**Uncharacterized protein (CHLRE_12g556250v5), Chlamydomonas reinhardtii**

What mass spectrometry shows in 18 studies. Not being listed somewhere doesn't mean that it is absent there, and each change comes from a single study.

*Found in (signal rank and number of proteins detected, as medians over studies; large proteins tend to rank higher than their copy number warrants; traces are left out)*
cultured cells [#820 of 2700 (15 studies, middle half 670 to 1000)]

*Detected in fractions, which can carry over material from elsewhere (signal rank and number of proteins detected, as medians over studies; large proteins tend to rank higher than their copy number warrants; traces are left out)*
cultured cells, thylakoid membranes [#150 of 1300 (1 study)]
cultured cells, thylakoids [#510 of 2200 (1 study)]
cultured cells, membranes [#520 of 1800 (1 study)]

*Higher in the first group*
Chlamydomonas reinhardtii cells grown photoautotrophically in TP medium (strains CC-124, CC-125 and CC-4375 IFT46::YFP) | high light for 24 h vs normal light | 1.5× (n=12)

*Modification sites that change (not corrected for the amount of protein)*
S76 phosphorylation (CHLRE_12g556250v5): Chlamydomonas reinhardtii cells grown photoautotrophically in TP medium (strains CC-124, CC-125 and CC-4375 IFT46::YFP) | high light for 24 h vs normal light | 3.7× higher (n=12)